Glycine max LOC100807155 (RRM domain-containing protein)

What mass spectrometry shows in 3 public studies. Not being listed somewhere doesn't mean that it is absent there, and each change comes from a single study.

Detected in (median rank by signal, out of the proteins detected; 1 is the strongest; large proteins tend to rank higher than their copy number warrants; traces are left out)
- radicle — #810 of 3100 (1 study)
- root — #2500 of 5500 (1 study)
- leaf — #3500 of 7200 (1 study)